Vancomycin versus placebo: cecal content lipids in high-fat-fed 129S6/SvEvTac mice

129S6/SvEvTac mice drank vancomycin (1 g/L) or plain water from 6 weeks of age and ate a 60%-fat diet from 7 to 11 weeks. Vancomycin acts mainly on Gram-positive bacteria and is poorly absorbed, so it acts largely within the gut. Cecal contents were collected after a 2-hour fast, and lipids were measured by reversed-phase LC-MS in positive ion mode.

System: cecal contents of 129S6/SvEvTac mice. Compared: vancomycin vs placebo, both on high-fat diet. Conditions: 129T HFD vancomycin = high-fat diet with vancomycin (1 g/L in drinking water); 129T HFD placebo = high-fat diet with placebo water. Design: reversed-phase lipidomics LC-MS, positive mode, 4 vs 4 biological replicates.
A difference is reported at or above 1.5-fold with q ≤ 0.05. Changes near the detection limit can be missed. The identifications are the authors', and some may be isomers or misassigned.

Of 102 compounds compared, none was higher and 2 lower in “129T HFD vancomycin” than in “129T HFD placebo”.

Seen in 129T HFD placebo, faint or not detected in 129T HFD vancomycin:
• PE 36:4 — 4/4 replicates
• PS 36:0 — 4/4 replicates